**Pseudomonas aeruginosa Putative ABC-transporter ATP-binding component (PA14_14370) [A0A0H2ZFF4]**

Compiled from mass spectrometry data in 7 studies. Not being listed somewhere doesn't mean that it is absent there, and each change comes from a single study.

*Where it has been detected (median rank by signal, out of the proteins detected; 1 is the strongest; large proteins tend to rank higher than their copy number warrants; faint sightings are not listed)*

  cultured cells: rank 1300 of 2600 (6 studies, 420 to 1700)

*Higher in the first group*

  Pseudomonas aeruginosa UCBPP-PA14 cells in MOPS minimal medium; nutrient-replete growth vs 48 h nitrogen starvation: 2.1× (n=4)
  Pseudomonas aeruginosa PA14 liquid cultures; 3 h vs 1 h of growth: 2.3× (n=4)
  Pseudomonas aeruginosa PA14 liquid cultures; 6 h vs 1 h of growth: 1.8× (n=4)
  Pseudomonas aeruginosa PA14 liquid cultures; 10 h vs 1 h of growth: 1.7× (n=4)